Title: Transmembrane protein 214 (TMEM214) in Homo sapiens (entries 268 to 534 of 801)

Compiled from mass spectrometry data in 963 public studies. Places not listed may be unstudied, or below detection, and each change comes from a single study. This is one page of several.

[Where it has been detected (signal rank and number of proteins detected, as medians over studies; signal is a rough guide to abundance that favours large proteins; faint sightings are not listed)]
  SET-2 cells  #2000 of 5900 (1 study)
  MKN45 cells  #1300 of 2400 (1 study)
  umbilical vein endothelial cells  #2000 of 5600 (4 studies, 1700 to 2900)
  skin-derived mast cells  #1700 of 4100 (1 study)
  MV4-11 cells  #2200 of 7000 (4 studies, 1800 to 2500)
  Mono-Mac-6 cells  #2100 of 6000 (1 study)
  HCT116 cells  #2000 of 5800 (27 studies, middle half 1800 to 2500)
  low-density neutrophils  #1500 of 3200 (1 study)
  cytotrophoblast progenitor cells  #1400 of 2900 (1 study)
  TT cells  #2400 of 8100 (1 study)
  gingival fibroblasts (Homo sapiens with Human alphaherpesvirus 1)  #1900 of 5200 (1 study)
  DLD-1 cells  #2200 of 6600 (5 studies, 1900 to 2600)
  ME-1 cells  #2000 of 5800 (1 study)
  22Rv1 cells  #2000 of 5600 (6 studies, 1500 to 3500)
  enteroids  #2100 of 6300 (1 study)
  HFF-1 cells  #1800 of 4700 (4 studies, 1100 to 2300)
  KG-1a cells  #2100 of 6000 (1 study)
  SK-N-BE(2) cells (Homo sapiens with Human alphaherpesvirus 3)  #2000 of 5600 (1 study)
  HFF cells infected with parasites (Toxoplasma gondii with Homo sapiens)  #1700 of 4000 (1 study)
  RMG-1 cells  #1400 of 2500 (1 study)
  glioma stem cells  #2300 of 7000 (3 studies, 1500 to 3300)
  colon organoids  #2000 of 5400 (2 studies, 1700 to 2300)
  HBEC3-KT cells  #1800 of 4600 (1 study)
  dermal lymphatic endothelial cells  #1800 of 4600 (1 study)
  AML cells  #2100 of 6000 (3 studies, 2100 to 4000)
  UPMM3 cells  #1500 of 3200 (1 study)
  A673 cells  #2100 of 5900 (2 studies, 1000 to 3200)
  Caco-2 cells (Homo sapiens with Severe acute respiratory syndrome coronavirus 2)  #1900 of 5100 (4 studies, 1300 to 3100)
  esophagus  #2100 of 5800 (3 studies, 1100 to 2600)
  OVCAR-3 cells  #2500 of 8700 (2 studies, 2500 to 2600)
  blood outgrowth endothelial cells  #2500 of 8300 (1 study)
  HAP1 cells  #2300 of 7100 (10 studies, middle half 1800 to 2900)
  UT-7 cells  #2100 of 5900 (1 study)
  Jurkat cells  #2300 of 7000 (10 studies, middle half 2200 to 2500)
  OCI-AML5 cells  #2100 of 5900 (1 study)
  SW620 cells  #2300 of 6800 (3 studies, 2200 to 2500)
  breast tumor  #1900 of 4900 (3 studies, 1200 to 2600)
  SW1463 cells  #2600 of 8600 (1 study)
  lymphoma cell lines  #2600 of 9100 (1 study)
  OKF6/TERT1 cells  #1800 of 4100 (1 study)
  acute myeloid leukemia cells  #1800 of 4300 (1 study)
  patient-derived tumoroids  #2300 of 6600 (1 study)
  CD4+ CAR-T cells  #2000 of 5100 (1 study)
  prostate cancer organoids  #2300 of 7100 (1 study)
  BPH1 cells  #1100 of 1600 (1 study)
  HCT-15 cells  #2000 of 5400 (1 study)
  KMS-34 cells  #1900 of 4700 (1 study)
  T cells  #1900 of 4800 (4 studies, 1700 to 2500)
  testis  #2100 of 5700 (1 study)
  coronary artery endothelial cells  #1900 of 4800 (1 study)
  LX-2 cells  #2400 of 7300 (2 studies, 1600 to 3200)
  EOL-1 cells  #2200 of 5900 (1 study)
  BT-549 cells  #2400 of 7200 (2 studies, 2100 to 2700)
  retinal pigment epithelium  #2400 of 7100 (1 study)
  SK-N-SH cells  #1600 of 3300 (1 study)
  Huh1 cells  #2200 of 5900 (2 studies, 1700 to 2600)
  BT40 cells  #1900 of 4600 (1 study)
  embryonic stem cells  #2400 of 7200 (5 studies, 1700 to 3900)
  Mast97 cells  #2600 of 8700 (1 study)
  brain endothelial cells  #2600 of 8500 (1 study)
  DKFZ-BT40 cells  #2100 of 5600 (1 study)
  colorectal tumor  #2000 of 5100 (4 studies, 1900 to 3100)
  HGEK-16 gingival keratinocytes (Homo sapiens with Aggregatibacter aphrophilus)  #1600 of 3300 (1 study)
  ovarian tumor  #2400 of 7300 (3 studies, 2400 to 3600)
  meibomian gland carcinoma cells  #1700 of 3800 (1 study)
  Caco-2 cells  #1900 of 4500 (5 studies, 1200 to 2200)
  H4 cells  #2100 of 5100 (1 study)
  A2780 cells  #2300 of 6300 (2 studies, 2000 to 2600)
  A375 cells  #2200 of 6000 (13 studies, middle half 1500 to 2900)
  kidney endothelial cells  #2600 of 8500 (1 study)
  T-REx-293 cells  #2400 of 7100 (2 studies, 2200 to 2600)
  OMM2.5 cells  #1700 of 3400 (1 study)
  SCC-25 cells  #1600 of 3300 (1 study)
  coronary artery smooth muscle cells  #1700 of 3600 (2 studies, 1400 to 2100)
  cardiac endothelial cells  #2700 of 8400 (1 study)
  BT-474 cells  #2500 of 7700 (2 studies, 2300 to 2800)
  SCC13 cells  #1900 of 4400 (1 study)
  MelJuSo cells  #2100 of 5000 (2 studies, 1900 to 2200)
  pancreatic islets  #2000 of 4700 (3 studies, 580 to 2300)
  HT-1080 cells  #2100 of 5000 (5 studies, 1000 to 3000)
  A431 cells  #2600 of 7900 (3 studies, 2100 to 3300)
  MCF10A cells  #2300 of 6000 (8 studies, middle half 2000 to 2400)
  RS4;11 cells  #2200 of 5800 (1 study)
  iPSC-derived astrocytes (Homo sapiens with JC polyomavirus)  #2600 of 7600 (1 study)
  CuFi-5 cells  #1800 of 3700 (1 study)
  T2 cells  #2000 of 4700 (1 study)
  hepatic progenitor cells  #1700 of 3400 (1 study)
  HEK293 cells  #2400 of 6800 (37 studies, middle half 1900 to 2800)
  SKOV3-IP1 cells  #2400 of 6300 (1 study)
  NUGC cells  #1400 of 2200 (1 study)
  intestinal organoid monolayers (Homo sapiens with microbial community)  #2400 of 6300 (1 study)
  H460 cells  #2400 of 6500 (1 study)
  HMy2.C1R cells  #2600 of 7700 (1 study)
  lung endothelial cells  #2800 of 8500 (1 study)
  SH-SY5Y cells  #2700 of 8000 (10 studies, middle half 2400 to 3000)
  A549 cells (Homo sapiens with Influenza B virus)  #2200 of 5300 (1 study)
  HCC1937 cells  #1900 of 4100 (1 study)
  Ramos cells  #2400 of 6600 (3 studies, 2100 to 2900)
  MDA-MB-231 cells  #2100 of 5000 (24 studies, middle half 1900 to 2600)
  neural stem cells  #2800 of 8400 (2 studies, 2600 to 2900)
  tonsil  #2100 of 5000 (1 study)
  NCI-H1975 cells  #2200 of 5500 (2 studies, 2100 to 2400)
  PEO1 cells  #2400 of 6300 (1 study)
  hepatocytes  #1900 of 3800 (6 studies, 1300 to 2500)
  melanoma  #2600 of 7400 (2 studies, 1600 to 3600)
  podocytes  #1600 of 2700 (2 studies, 1500 to 1700)
  HGEK-16 gingival keratinocytes (Homo sapiens with Aggregatibacter actinomycetemcomitans)  #1700 of 3300 (1 study)
  A375R cells  #2300 of 5600 (1 study)
  AML blasts  #2300 of 5800 (2 studies, 1700 to 3000)
  peripheral blood leukemia cells  #2300 of 5600 (3 studies, 2000 to 2600)
  SK-MEL-2 cells  #2500 of 6600 (1 study)
  low-grade serous ovarian carcinoma cell lines  #2300 of 5500 (1 study)
  COR-L24 cells  #2800 of 8500 (1 study)
  SiHa cells (Homo sapiens with Human papillomavirus type 16)  #1900 of 3900 (1 study)
  liver  #2200 of 4900 (15 studies, middle half 2000 to 2400)
  LM3 cells  #2200 of 5300 (1 study)
  T47D cells  #2300 of 5600 (5 studies, 2200 to 3000)
  epithelial cells  #1700 of 2900 (1 study)
  MFM223 and MDA-MB-231 cells  #2600 of 6900 (1 study)
  skeletal muscle myotubes  #1800 of 3400 (2 studies, 1600 to 2000)
  451Lu cells  #1900 of 4000 (1 study)
  JHOC-5 cells  #2600 of 6900 (2 studies, 2000 to 3100)
  Caki-1 cells  #1800 of 3400 (1 study)
  ovarian carcinoma  #2100 of 4400 (1 study)
  lung microvascular endothelial cells  #2100 of 4600 (1 study)
  peripheral blood AML blasts  #2400 of 5500 (1 study)
  amniotic fluid cells  #1600 of 2700 (1 study)
  LM2 cells  #2700 of 7400 (1 study)
  H4 neuroglioma cells  #1900 of 3500 (1 study)
  hESC-derived organoids  #2700 of 7200 (1 study)
  OCI-AML3 cells  #2300 of 5200 (2 studies, 2200 to 2400)
  HGEK-16 gingival keratinocytes (Homo sapiens with Aggregatibacter aphrophilus with Aggregatibacter actinomycetemcomitans)  #1800 of 3300 (1 study)
  iPSC-derived neuronal cells  #2800 of 7600 (1 study)
  SK-BR-3 cells  #2400 of 5600 (3 studies, 1700 to 3000)
  glioblastoma stem cells  #1600 of 2500 (1 study)
  breast cell lines  #1600 of 2300 (1 study)
  HGEK-16 gingival keratinocytes  #1800 of 3100 (1 study)
  WI-38 cells  #1600 of 2500 (1 study)
  GSC456 glioblastoma stem cells  #2700 of 7000 (1 study)
  endothelial colony forming cells  #2900 of 8300 (1 study)
  iPSC-derived cardiomyocytes  #2600 of 6200 (5 studies, 2200 to 3300)
  endothelial cells  #2100 of 4300 (1 study)
  trophoblast stem cells  #2300 of 5200 (2 studies, 2200 to 2500)
  hepatocyte-like cells  #1900 of 3300 (1 study)
  pancreatic neuroendocrine neoplasm  #2700 of 7000 (1 study)
  HEK293T cells  #2600 of 6200 (33 studies, middle half 2000 to 3200)
  TEX cells  #2700 of 6800 (1 study)
  ES-2 cells  #2300 of 4800 (1 study)
  aortic smooth muscle cells  #2400 of 5300 (1 study)
  THP-1 macrophages  #2500 of 5500 (5 studies, 1700 to 3500)
  pancreatic cancer cells  #2600 of 6300 (3 studies, 600 to 2700)
  nasal mucosa  #2100 of 4000 (1 study)
  SCC61 cells  #1900 of 3300 (1 study)
  intrahepatic cholangiocarcinoma cell lines  #1700 of 2700 (1 study)
  colon  #2200 of 4400 (4 studies, 1500 to 3300)
  SK-HEP-1 cells  #2000 of 3600 (1 study)
  craniopharyngioma  #2000 of 3600 (1 study)
  SEM cells  #3000 of 8100 (1 study)
  WPMY-1 cells  #1900 of 3100 (1 study)
  BE(2)-C cells  #2500 of 5400 (2 studies, 2200 to 2800)
  intestinal epithelial cell monolayers  #2500 of 5500 (1 study)
  iPSC-derived macrophages  #2300 of 4500 (4 studies, 1900 to 2800)
  ACHN cells  #2000 of 3400 (1 study)
  midbrain organoids  #2700 of 6300 (1 study)
  EBC-1 cells  #2900 of 7100 (1 study)
  transplanted colon organoids  #2300 of 4700 (1 study)
  Kasumi-1 cells  #2500 of 5200 (2 studies, 2000 to 3000)
  HLE-B3 cells  #2300 of 4600 (1 study)
  T-ALL cells  #3000 of 7500 (1 study)
  UPMM2 cells  #1900 of 3000 (1 study)
  iPSC-derived microglia  #2800 of 6700 (2 studies, 1600 to 4000)
  activated CD4+ T cells  #2000 of 3400 (1 study)
  OCI cells  #1800 of 2600 (1 study)
  cardiac fibroblasts  #2000 of 3200 (2 studies, 1600 to 2400)
  pancreatic tumor epithelium  #2000 of 3200 (1 study)
  ECRF24 cells  #2000 of 3300 (1 study)
  iPSC-derived neurons  #2800 of 6600 (5 studies, 2200 to 5300)
  liver metastasis  #2900 of 7000 (1 study)
  lung tumor  #2600 of 5700 (4 studies, 1800 to 4900)
  HSC-6 cells  #2000 of 3200 (1 study)
  lung  #3000 of 7300 (4 studies, 1000 to 4900)
  neuroblastoma cells  #2200 of 3800 (1 study)
  stem cell-derived cardiomyocyte aggregates  #2200 of 4000 (1 study)
  SW1710 cells  #1800 of 2500 (1 study)
  mature monocyte-derived dendritic cells (Homo sapiens with human herpesvirus 1)  #2200 of 3800 (1 study)
  iPSC-derived neural cells  #3200 of 8300 (1 study)
  primary hepatocytes  #2600 of 5400 (2 studies, 2400 to 2800)
  Panc-1 cells  #2900 of 6600 (5 studies, 1800 to 3100)
  EA.hy926 cells  #3100 of 7900 (2 studies, 2100 to 4200)
  keratinocytes  #2400 of 4500 (2 studies, 2200 to 2600)
  Expi293F cells  #2100 of 3400 (1 study)
  MDA-MB-231-LM2 cells  #2600 of 5600 (1 study)
  MO3.13 cells  #2000 of 3200 (1 study)
  monocyte-derived macrophages  #2700 of 5700 (6 studies, 2100 to 3200)
  myotubes  #2200 of 3700 (2 studies, 1500 to 2800)
  diffuse intrinsic pontine glioma cells  #2100 of 3300 (1 study)
  92-1 cells  #1900 of 2900 (1 study)
  colon goblet cells  #3000 of 6800 (1 study)
  cerebral organoids  #3000 of 6800 (5 studies, 1800 to 3900)
  BxPC-3 cells  #2100 of 3400 (2 studies)
  patient-derived glioblastoma cells  #2300 of 4100 (1 study)
  bronchial epithelial cells (Homo sapiens with Severe acute respiratory syndrome coronavirus 2)  #2700 of 5400 (1 study)
  colon mucosa  #2500 of 4600 (2 studies, 2200 to 2700)
  urothelial tumoroids  #2300 of 3800 (1 study)
  jejunal enteroids  #3000 of 6700 (1 study)
  thoracic aorta  #3000 of 6800 (1 study)
  143B cells  #2500 of 4500 (1 study)
  KGN cells  #2400 of 4100 (3 studies, 1500 to 3000)
  EGI-1 cells  #2800 of 5800 (1 study)
  limbal epithelial stem cells  #2400 of 4100 (1 study)
  induced neurons  #3200 of 7600 (3 studies, 3200 to 3700)
  NB1 cells  #3400 of 8300 (2 studies, 3300 to 3500)
  iPSC-derived myoblasts  #2800 of 5700 (1 study)
  IGROV1 cells  #2700 of 5200 (1 study)
  MEG-01 cells  #3200 of 7300 (2 studies, 2800 to 3700)
  THP-1 cells  #2900 of 6000 (11 studies, middle half 2500 to 3100)
  A549 cells (Homo sapiens with Severe acute respiratory syndrome coronavirus 2)  #2400 of 4100 (4 studies, 1500 to 3100)
  SK-N-SH cells (Homo sapiens with Severe acute respiratory syndrome coronavirus 2)  #2600 of 4600 (1 study)
  HMEC-1 cells  #2200 of 3300 (1 study)
  JSQ-3 cells  #2200 of 3300 (1 study)
  endometrium  #2400 of 4000 (1 study)
  bronchial epithelial cells (Homo sapiens with Severe acute respiratory syndrome-related coronavirus)  #2800 of 5400 (1 study)
  A1847 cells  #2500 of 4400 (1 study)
  cultured adipocytes  #3000 of 6000 (1 study)
  mobilized peripheral blood CD34+ cells  #3500 of 8300 (1 study)
  leukemic stem/progenitor cells  #3400 of 7800 (1 study)
  VL-17A cells  #3000 of 6100 (1 study)
  HUVEC-CS cells  #3000 of 5900 (1 study)
  mature monocyte-derived dendritic cells (Homo sapiens with human herpesvirus 2)  #2400 of 3800 (1 study)
  brain  #2800 of 5100 (3 studies, 2100 to 4200)
  Merkel cell carcinoma xenograft tumor (Homo sapiens with Mus musculus)  #4000 of 11000 (1 study)
  MOLT-4 cells  #3000 of 6100 (1 study)
  kidney  #3100 of 6400 (1 study)
  AGS cells  #2800 of 5300 (3 studies, 2600 to 3400)
  AMO-1 cells  #2500 of 3900 (2 studies, 1400 to 3500)
  monocyte-derived mature dendritic cells  #2400 of 3800 (1 study)
  bronchial epithelial cells  #2900 of 5500 (1 study)
  iPSC-derived cardiomyocyte differentiation culture  #2600 of 4400 (1 study)
  JeKo-1 cells  #3000 of 5500 (1 study)
  sperm  #2800 of 5000 (3 studies, 2600 to 3400)
  OV81.2 cells  #3400 of 7200 (1 study)
  kidney cortex  #3100 of 6200 (1 study)
  oral squamous cell carcinoma  #2700 of 4600 (1 study)
  neurons  #3100 of 5800 (1 study)
  OVSAHO cells  #2800 of 5000 (1 study)
  differentiated neural progenitor cells  #3100 of 5900 (1 study)
  urothelial tumor cells  #2500 of 3700 (1 study)
  MD55A3 cells  #3600 of 7700 (1 study)
  pelvis bone marrow  #3000 of 5500 (1 study)
  BeWo b30 cells  #2600 of 4000 (1 study)
  teratoma  #2400 of 3400 (1 study)
  double-positive cells  #3100 of 5800 (1 study)
  pluripotent stem cells  #3100 of 5600 (1 study)
  LGG275 astrocytoma cells  #3000 of 5300 (1 study)
  RPTEC/TERT1 cells  #2600 of 4000 (1 study)
  iPSC-derived midbrain dopaminergic neurons  #3400 of 6800 (2 studies, 2800 to 4000)
  skin  #2800 of 4700 (1 study)
  hepatocyte spheroids  #2500 of 3700 (1 study)
  colorectal adenoma  #3300 of 6300 (2 studies, 3100 to 3400)
  vertebra  #3200 of 5700 (1 study)
  skull  #3000 of 5100 (1 study)
  lung adenocarcinoma cells  #3500 of 7100 (2 studies, 2300 to 4800)
  nasal epithelium ALI culture (Homo sapiens with Severe acute respiratory syndrome coronavirus 2)  #2800 of 4300 (1 study)
  intracellular in epithelial cells (Pseudomonas aeruginosa with Homo sapiens)  #2700 of 4200 (1 study)
  monocyte-derived mature dendritic cells (Homo sapiens with Human alphaherpesvirus 2)  #2600 of 3900 (1 study)
  neural progenitor cells  #3600 of 7300 (3 studies, 2600 to 4000)
  KURAMOCHI cells  #3000 of 5100 (1 study)